Homo sapiens EMP3 (Epithelial membrane protein 3)

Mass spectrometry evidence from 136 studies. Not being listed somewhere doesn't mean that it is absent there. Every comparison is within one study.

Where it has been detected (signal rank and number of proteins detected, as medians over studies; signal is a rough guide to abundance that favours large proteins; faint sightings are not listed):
cultured adipocytes; no. 250 of 6000 (1 study)
hepatic stellate cells; no. 670 of 6400 (1 study)
bone marrow mesenchymal stromal cells; no. 1000 of 4800 (2 studies, 520 to 1500)
liver sinusoidal endothelial cells; no. 1300 of 6800 (1 study)
cardiac fibroblasts; no. 1100 of 3900 (1 study)
A549-ACE2 cells (Homo sapiens with Severe acute respiratory syndrome-related coronavirus); no. 1300 of 5700 (1 study)
adipose tissue mast cells; no. 990 of 3000 (1 study)
A549-ACE2 cells (Homo sapiens with Severe acute respiratory syndrome coronavirus 2); no. 1400 of 5700 (1 study)
A549-ACE2 cells; no. 1400 of 5700 (1 study)
cholangiocytes; no. 1700 of 7500 (1 study)
AMO-1 cells; no. 1400 of 5300 (1 study)
synovial fibroblasts; no. 1500 of 6000 (1 study)
3D bone model; no. 1100 of 3300 (1 study)
OVCAR-8 cells; no. 1600 of 6000 (1 study)
SW1463 cells; no. 2000 of 8600 (1 study)
meibomian gland carcinoma cells; no. 1400 of 3800 (1 study)
hTERT-BJ-5ta fibroblasts; no. 1100 of 2300 (1 study)
kidney endothelial cells; no. 2200 of 8500 (1 study)
ovarian tumor; no. 2300 of 8900 (1 study)
dermal fibroblasts; no. 1800 of 5800 (3 studies, 450 to 1900)
skin fibroblasts; no. 1800 of 5100 (2 studies, 490 to 3100)
NB4 cells; no. 2000 of 6000 (1 study)
CD8+ T cell clones; no. 1400 of 2800 (1 study)
skin mast cells; no. 1400 of 2900 (1 study)
HFF-1 cells; no. 1600 of 3500 (2 studies, 1400 to 1800)
lung endothelial cells; no. 2500 of 8500 (1 study)
leukemic stem/progenitor cells; no. 2400 of 7800 (1 study)
HT-1080 cells; no. 1900 of 5000 (3 studies, 1800 to 3000)
brain endothelial cells; no. 2600 of 8500 (1 study)
blood neutrophils; no. 1700 of 3500 (2 studies, 900 to 2500)
liver endothelial cells; no. 2700 of 8400 (1 study)
HBLAK cells; no. 1500 of 2400 (1 study)
macrophages; no. 1900 of 3900 (1 study)
blood outgrowth endothelial cells; no. 2800 of 8300 (1 study)
cultured cancer cells; no. 2800 of 8300 (1 study)
iPSC-derived macrophages; no. 2300 of 5300 (1 study)
hTERT RPE-1 cells; no. 2400 of 5500 (2 studies, 790 to 3900)
UT-7 cells; no. 2400 of 5900 (1 study)
MV4-11 cells; no. 2900 of 7700 (2 studies, 2500 to 3300)
brown adipocytes; no. 1900 of 3100 (1 study)
MDA-MB-231 cells; no. 2700 of 6300 (6 studies, 280 to 4700)
DU145 cells; no. 2800 of 6200 (2 studies, 2400 to 3200)
HCT116 cells; no. 3000 of 7300 (4 studies, 920 to 4500)
U251 cells; no. 2600 of 5400 (1 study)
ML-2 cells; no. 2800 of 5800 (1 study)
EOL-1 cells; no. 2800 of 5900 (1 study)
iPSC-derived myoblasts; no. 2800 of 5700 (1 study)
WM239A cells; no. 3100 of 7200 (1 study)
UM-UC-3 cells; no. 2200 of 3100 (1 study)
MOLM-13 cells; no. 3400 of 7600 (2 studies, 2100 to 4700)
OCI-AML3 cells; no. 2500 of 4100 (1 study)
HUVEC; no. 3400 of 7300 (2 studies, 2500 to 4300)
mobilized peripheral blood CD34+ cells; no. 3800 of 8300 (1 study)
cardiac endothelial cells; no. 3800 of 8400 (1 study)
U-937 cells; no. 3200 of 5800 (1 study)
CD4+ T cells; no. 3700 of 7700 (2 studies, 3200 to 4100)
PL-21 cells; no. 3200 of 5700 (1 study)
MM6 cells; no. 3200 of 5900 (1 study)
thoracic aorta; no. 3400 of 6800 (1 study)
SW1990 cells; no. 3500 of 7000 (1 study)
U-87 MG cells; no. 3600 of 7400 (1 study)
SUM159PT cells; no. 3400 of 6400 (2 studies, 2500 to 4300)
THP-1 macrophages; no. 3200 of 5600 (2 studies, 3100 to 3400)
MEG-01 cells; no. 3700 of 7400 (1 study)
iPSC-derived endothelial cells; no. 3600 of 6700 (1 study)
AGS cells; no. 3100 of 5200 (2 studies, 3100 to 3200)
PC-3 cells; no. 3700 of 7000 (2 studies, 3000 to 4400)
SET-2 cells; no. 3400 of 5900 (1 study)
skin; no. 3300 of 5400 (1 study)
anterior lens capsule; no. 3300 of 5500 (1 study)
HL-60 cells; no. 3400 of 5700 (1 study)
aortic endothelial cells; no. 4200 of 8600 (1 study)
Mono-Mac-6 cells; no. 3500 of 6000 (1 study)
foreskin fibroblasts; no. 4300 of 9000 (1 study)
endothelial colony forming cells; no. 4300 of 8300 (1 study)
THP-1 cells; no. 3400 of 5200 (2 studies, 2800 to 4100)
A549-hACE2 cells (Homo sapiens with Severe acute respiratory syndrome coronavirus 2); no. 3900 of 6700 (1 study)
A549-hACE2 cells; no. 3900 of 6700 (1 study)
GAMG cells; no. 3900 of 6600 (1 study)
DKFZ-BT66 cells; no. 3700 of 5700 (1 study)
liver; no. 3800 of 5800 (2 studies, 2900 to 4600)
A673 cells; no. 4100 of 6300 (1 study)
glioma stem cells; no. 4400 of 7000 (1 study)
Kasumi-1 cells; no. 4000 of 5900 (1 study)
microglia; no. 4500 of 7200 (1 study)
A375 cells; no. 4100 of 6000 (5 studies, 3800 to 6100)
colorectal tumor; no. 5400 of 10000 (1 study)
LM2 cells; no. 4700 of 7400 (1 study)
pericytes (Homo sapiens with Human immunodeficiency virus 1 with Severe acute respiratory syndrome coronavirus 2); no. 4400 of 6500 (1 study)
liver metastasis; no. 4700 of 7000 (1 study)
articular chondrocytes; no. 5000 of 7200 (1 study)
lymphoma cell lines; no. 6300 of 9100 (1 study)

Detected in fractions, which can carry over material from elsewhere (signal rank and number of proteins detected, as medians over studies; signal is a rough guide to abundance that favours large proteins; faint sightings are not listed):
BJAB cells, cell surface; no. 22 of 940 (1 study)
OVCAR-8 cells, cell surface; no. 39 of 1300 (1 study)
foreskin fibroblasts, nucleus; no. 110 of 4500 (1 study)
MDA-MB-231 cells, cell surface; no. 23 of 170 (1 study)
AMO-1 cells, cell surface; no. 170 of 2200 (1 study)
MCF-12F cells, mitochondria; no. 190 of 2100 (1 study)
EBV B lymphoblastoid cells, cell surface; no. 360 of 2700 (1 study)
REH cells, cell surface; no. 410 of 2300 (1 study)
ASC52telo cells, extracellular vesicles; no. 540 of 3700 (1 study)
MDA-MB-231 cells, mitochondria; no. 450 of 2100 (1 study)
MOLM-14 cells, extracellular vesicles; no. 600 of 2800 (1 study)
myeloma plasma cells, cell surface; no. 520 of 2000 (1 study)
U2OS cells, mitochondrial membranes; no. 720 of 3600 (1 study)
RS4;11 cells, cell surface; no. 640 of 2600 (1 study)
T128 cells, cell surface; no. 680 of 2800 (1 study)
ascites, extracellular vesicles; no. 720 of 2900 (1 study)
ARPE-19 cells, early endosomes; no. 700 of 2600 (1 study)
foreskin fibroblasts, cytoplasm; no. 1200 of 5900 (1 study)
iPSC-derived cardiac fibroblast matrix, decellularized extracellular matrix; no. 1300 of 5700 (1 study)
A549 cells, late endosomes (Homo sapiens with Influenza A virus); no. 1900 of 7200 (1 study)

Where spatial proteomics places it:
plasma membrane; MRC-5 cells, fibroblasts, SGBS adipocytes, SGBS preadipocytes

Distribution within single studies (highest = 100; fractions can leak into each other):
pleura cancer cell lines 100, central nervous system cancer cell lines 79, soft tissue cancer cell lines 77, thyroid cancer cells 75, down to large intestine cancer cell lines 12
hCMEC/D3 cells plasma membrane 100, hCMEC/D3 cells crude membranes 43, HBMEC/ciB cells plasma membrane 35, HBMEC/ciB cells crude membranes 17
hepatic stellate cells 100, liver sinusoidal endothelial cells 37, Kupffer cells 37
foreskin fibroblasts 100, embryoid bodies 25, embryonic stem cells 21
foreskin fibroblasts 100, embryonic stem cells 19, embryoid bodies 18
EBV B lymphoblastoid cells cell surface 100, REH cells cell surface 94, RS4;11 cells cell surface 45
NB4 cells 100, MOLM-13 cells 92, MM1 cells 71, UT-7 cells 69, down to SKM-1 cells 16
RPMI-7951 cells 100, SH-4 cells 84, SK-MEL-3 cells 51, A375 cells 33, down to SK-MEL-1 cells 27
TALL-104 cells 100, CCRF-CEM cells 81, KOPN-8 cells 76, A3 cells 67, down to NALM-6 cells 4
HUVEC 100, iPSC-derived endothelial cells 45
SK-N-AS cells 100, Jurkat cells 36, HEK293T cells 22
stromal vascular fraction 100, white adipose tissue 17, adipocytes 3
MCF-12F cells mitochondria 100, MDA-MB-231 cells mitochondria 25, T47D cells mitochondria 9
fractions of MDA-MB-231 cells: large extracellular vesicles 100, motile vesicles 74, blebbisomes 54, small extracellular vesicles 33

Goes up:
CR-1-31-B (10 nM, 36 h) vs DMSO [human A375 melanoma cells]: 2.2-fold (n=4)
3D culture vs 2D adherent culture, control shGFP cells [human A673 Ewing sarcoma cells]: 1.7-fold (n=3)
DMAC1 knockout vs wild type [human HEK293T cells]: 2.8-fold (n=3)
NDUFAF1 knockout vs wild type [human HEK293T cells]: 1.8-fold (n=3)
NDUFAF4 knockout vs wild type [human HEK293T cells]: 2.5-fold (n=3)
NDUFB3 knockout vs wild type [human HEK293T cells]: 2.2-fold (n=3)
NDUFB10 knockout vs wild type [human HEK293T cells]: 2.8-fold (n=3)
simvastatin (25 µM, 48 h) vs vehicle control [human HepG2 cells]: quantified only in simvastatin (n=3, technical repeats)
miR-940 overexpression vs control pre-miR transfection [human HT-1080 fibrosarcoma cells]: 1.8-fold (n=4)
TNFα and IL-1β stimulation (14 days) vs unstimulated [small extracellular vesicles from the supernatant of human iPSC-derived astrocytes]: 3.1-fold (n=5)
iPSC-derived endothelial cells (day 21) vs undifferentiated iPSCs [human iPSC-derived endothelial cells vs human induced pluripotent stem cells]: quantified only in iEC (n=3)
pitavastatin (24 h) vs DMSO, in LacZ-expressing cells [chronically BRAF-inhibitor adapted human K029A melanoma cells]: 1.5-fold (n=3)
MYLIP knockdown vs non-targeting control [lysosomes isolated by Lyso-IP from human K562 CRISPRi cells (total lysosomal extract)]: 1.6-fold (n=3)
palbociclib (7 days) vs DMSO, in serum-containing medium [human MDA-MB-231 breast cancer cells]: 1.4-fold (n=2)
TR-57 (150 nM, 48 h) vs DMSO vehicle [human MDA-MB-231 triple-negative breast cancer cells]: 1.5-fold (n=11)
Plasmax vs DMEM culture medium [human MDA-MB-231BR breast cancer cells]: quantified only in Plasmax (n=3)
day 8 vs day 0 of neuronal induction, 2D culture [human ReNcell neural stem cells differentiated into neurons]: 1.3-fold (n=2)
day 18 vs day 0 of neuronal induction, 2D culture [human ReNcell neural stem cells differentiated into neurons]: 1.5-fold (n=2)
MVA infection (12 h) vs mock-infected (12 h) [PMA-differentiated human THP-1 macrophages]: 1.9-fold (n=2)
MVA infection with cytosine arabinoside (12 h) vs mock-infected (12 h) [PMA-differentiated human THP-1 macrophages]: 1.8-fold (n=2)
PMA-differentiated M0 macrophages vs undifferentiated THP-1 monocytes [PMA-differentiated human THP-1 macrophages vs human THP-1 cells]: 1.8-fold (n=3)
prostratin vs untreated [human U1 promonocytic cells latently infected with HIV-1]: 1.6-fold (n=3)
DON plus prostratin vs untreated [human U1 promonocytic cells latently infected with HIV-1]: 1.4-fold (n=3)

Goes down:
adipogenic differentiation (14 days) vs undifferentiated [human bone marrow-derived mesenchymal stromal cells expanded in culture]: 2.3-fold (n=5)
late basophilic stage vs proerythroblast/early basophilic stage [FACS-sorted erythroid cells from in vitro differentiation of human CD34+ hematopoietic stem and progenitor cells]: 1.6-fold (n=4)
5 µM FRB44 vs untreated [patient-derived GNS166 glioma stem cells cultured as adherent neural stem cell cultures]: 1.6-fold (n=4)
5 µM FRB56 vs untreated [patient-derived GNS166 glioma stem cells cultured as adherent neural stem cell cultures]: 1.9-fold (n=4)
TGFB1 (10 ng/mL, 48 h) vs untreated [human HCCLM3 hepatocellular carcinoma cells]: 1.9-fold (n=3)
M1 polarization (LPS + IFN-gamma) vs M2 polarization (IL-4 + IL-13) [in vitro polarized macrophages derived from blood monocytes of healthy donors]: 2.9-fold (n=3)
IGF1 supplementation vs none, day 3 of differentiation [primary human myotubes differentiated in culture from skeletal muscle myoblasts in serum-free medium]: 2.6-fold (n=4)
IGF1 supplementation vs none, day 10 of differentiation [primary human myotubes differentiated in culture from skeletal muscle myoblasts in serum-free medium]: 1.7-fold (n=4)
rosiglitazone vs DMSO (8 days) [in vitro differentiated human SGBS adipocytes]: 1.5-fold (n=3)
10 µM TBBPS vs DMSO (8 days) [in vitro differentiated human SGBS adipocytes]: 2.9-fold (n=4)
10 µM TCBPS vs DMSO (8 days) [in vitro differentiated human SGBS adipocytes]: 2.2-fold (n=4)

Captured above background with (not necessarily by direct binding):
673A-Ald probe pull-down vs DMSO no-probe control [streptavidin pull-downs from human cells with doxycycline-induced NRAS Q61R expression after 14 days of senescence induction]: quantified only in 673A-Ald probe (n=4)

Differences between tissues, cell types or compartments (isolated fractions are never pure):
late vs early endosomes, infected without amphotericin B [Homo sapiens A549 cells]: 1.6-fold higher (n=3)
primary adipocytes vs stromal vascular fraction [Homo sapiens]: 30-fold lower (n=7)
blood outgrowth endothelial cells vs umbilical vein endothelial cells, both untreated [Homo sapiens]: 2.1-fold higher (n=3)
membrane/organelle fraction vs cytosol, resting cells [Homo sapiens CD4+ T cells]: 2.8-fold higher (n=3)
isolated cerebral vessels vs bulk cortical tissue [cortical brain tissue of healthy adult humans]: 5.2-fold higher (n=4)
foreskin fibroblasts vs H9 embryonic stem cells [Homo sapiens]: 4.8-fold higher (n=3)
foreskin fibroblasts vs HS980 embryonic stem cells [Homo sapiens]: 5.2-fold higher (n=3)
nuclear vs cytoplasmic fraction, mock-infected [Homo sapiens foreskin fibroblasts]: 11-fold higher (n=3)
HBMEC/ciB vs hCMEC/D3 plasma membrane [Homo sapiens plasma membrane]: 2.9-fold lower (n=3)
plasma membrane vs crude membrane in hCMEC/D3 cells [Homo sapiens hCMEC/D3 cells]: 2.2-fold higher (n=3)
HUVECs vs iPSCs [Homo sapiens]: quantified only in HUVEC (n=3)
hiPS cells vs HEK293 cells, both carrying inducible KRAB-dCas9 [Homo sapiens]: 15-fold lower (n=3)
MoVes vs small EVs [extracellular vesicles from human MDA-MB-231 breast cancer cells]: 2.3-fold higher (n=3)
ductal organoids vs exocrine tissue [Homo sapiens]: quantified only in Ductal organoids (n=2)
large extracellular vesicles vs cell lysate [human SW480 colorectal cancer cells]: quantified only in SW480 lEV (n=3)
extracellular vesicles vs whole cell lysate [Homo sapiens trophectoderm stem cells]: 14-fold higher (n=6)
whole adipose tissue vs stromal vascular fraction [Homo sapiens]: 5.1-fold lower (n=7)